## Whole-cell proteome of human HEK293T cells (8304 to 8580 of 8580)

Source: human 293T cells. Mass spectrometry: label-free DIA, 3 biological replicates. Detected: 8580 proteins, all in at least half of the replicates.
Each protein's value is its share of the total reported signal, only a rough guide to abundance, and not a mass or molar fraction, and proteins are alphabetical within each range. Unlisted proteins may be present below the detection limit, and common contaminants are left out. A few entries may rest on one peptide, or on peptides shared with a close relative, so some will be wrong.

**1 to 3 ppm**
  ADAP1
  DOLK
  EMILIN3
  ENKD1
  EYA2
  FGFR1
  G2E3
  HMX3
  PRDM6
  RBAK
  RETREG1
  RWDD3
  SNX29
  TAF1B
  TFPI
  TMCC3
  TTYH2
  TXNDC16

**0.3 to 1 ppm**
  ABCD1
  ABCD4
  ABHD14A
  ADAMDEC1
  AEBP1
  ANKIB1
  APBB2
  ARFGEF3
  ARMC12
  ATP13A2
  ATP2A3
  B4GALT5
  B9D1
  BCLAF3
  BICC1
  BLK
  BTBD6
  C1orf74
  CAMKV
  CAPZA3
  CARD10
  CCPG1
  CD36
  CD48
  CDS1
  CEP68
  CES3
  CHI3L2
  CHMP4C
  CLCN6
  CLDN1
  CLEC2B
  CLIP4
  CLK4
  CLOCK
  CNEP1R1
  CRPPA
  CYP4F22
  CYRIA
  DCUN1D3
  DHRSX
  DIPK1A
  DIXDC1
  DNTT
  DZIP3
  EEF1AKMT2
  EFNA5
  ENOX2
  EPB41L4B
  EPCAM
  ERN1
  EVA1B
  F2R
  FAHD2B
  FAM83B
  FHAD1
  FKBP1B
  FNIP1
  FSD1L
  GALNT13
  GATA2
  GBP4
  GLI2
  GNA12
  GRB7
  GRK3
  GRK5
  HACE1
  HECW2
  HELQ
  HERC3
  HERC6
  HOXB7
  HOXC4
  IFIH1
  IKZF5
  IPMK
  ITGB2
  IVL
  JAG1
  KAT6B
  KATNBL1
  KDELR3
  KDM4C
  KDM5D
  KIAA1958
  KICS2
  KITLG
  KLF13
  KLHL23
  KLHL36
  LAD1
  LDOC1
  LGR5
  LHX1/LHX5
  LPIN1
  LRP4
  LYST
  MAGEA9
  MAN2B2
  MAP3K6
  MARK4
  MAT1A
  MCF2L
  MGLL
  MINDY4
  MMP2
  MNT
  MT1X
  MYLK
  MYNN
  NABP1
  NBEAL1
  NHS
  NPEPL1
  NPRL2
  NRIP1
  ODAD1
  OGFOD2
  OSBP2
  OSBPL5
  PALB2
  PCDHGA11
  PDE3A
  PDP2
  PDZRN3
  PELI2
  PHYHIPL
  PIK3CB
  PIK3CD
  PIK3R5
  PIP5K1C
  PITPNM2
  PLCD1
  PMS1
  POC1B
  POLI
  PPIP5K1
  PPP1R3F
  PRELID1
  PTPN7
  PTX3
  RBL2
  RESF1
  REST
  RET
  RGCC
  RIC8B
  RIPK4
  RMDN2
  RNF130
  ROGDI
  RPS6KC1
  RRAGD
  RUBCNL
  SAMD4A
  SECISBP2L
  SELENON
  SGMS1
  SHARPIN
  SHROOM3
  SLC25A39
  SLC29A3
  SLC2A3
  SLC30A5
  SLC67A1
  SLC6A9
  SLC7A11
  SLX1B
  SMARCD3
  SMDT1
  SNX25
  SPACA9
  SPAG16
  ST3GAL6
  STARD5
  STK16
  TASP1
  TBC1D19
  TBX18
  TCF24
  TEP1
  TFPI2
  TMCO3
  TMEM101
  TMEM14A
  TMEM39A
  TMEM62
  TOMM6
  TOP1MT
  TP63
  TPST1
  TRAF3IP2
  TRAPPC14
  TREX1
  TRIM13
  TRIM23
  TRIM36
  TRMT12
  TRMT44
  TRPM4
  TTLL5
  TYMP
  UGCG
  UPF3A
  VIP
  XAF1
  ZBTB17
  ZBTB44
  ZDHHC21
  ZNF32
  ZSWIM9

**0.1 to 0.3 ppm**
  ANK1
  ARPP21
  BMP1
  CDADC1
  ENDOV
  FAM110A
  FAT4
  FUNDC1
  GBP3
  GUCY1A1
  HPSE
  INSM2
  IRF6
  ITK
  JCAD
  KCNA6
  KDM6B
  MELTF
  MIGA2
  NYNRIN
  PAK6
  PCBP3
  PITPNM3
  PPP4R4
  RTEL1
  SEMA3D
  SLC35D1
  SPHK2
  TENM1
  TK2
  TMEM119
  TMTC4
  TNXB
  TSPAN7
  TTC7A
  USP31
  ZC3H6
  ZFYVE26
  ZNF408

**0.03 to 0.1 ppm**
  CTF1
  FITM2
  GXYLT2
  MATN2
  TGDS
  ZNF823

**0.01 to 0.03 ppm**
  RIN2
  SLC4A11